**VIT_10s0042g00800 (26S proteasome non-ATPase regulatory subunit 1 homolog), Vitis vinifera [D7TEW7]**

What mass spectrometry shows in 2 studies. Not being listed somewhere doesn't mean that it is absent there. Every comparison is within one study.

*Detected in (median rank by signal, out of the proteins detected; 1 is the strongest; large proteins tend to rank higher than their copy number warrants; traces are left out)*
berry mesocarp	no. 490 of 1400 (1 study)
leaf petiole (Vitis vinifera with Grapevine red blotch virus)	no. 1300 of 4000 (1 study)
leaf (Vitis vinifera with Grapevine red blotch virus)	no. 1100 of 2400 (1 study)
leaf petiole	no. 1500 of 3900 (1 study)
young leaf (Vitis vinifera with Grapevine red blotch virus)	no. 1200 of 2400 (1 study)
young leaf	no. 1400 of 2400 (1 study)
leaf	no. 1300 of 2300 (1 study)

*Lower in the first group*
berry mesocarp of Niagara Rosada grapevine | veraison vs pre-veraison | 1.7× (n=3)
berry mesocarp of Niagara Rosada grapevine | post-veraison vs pre-veraison | 2.2× (n=3)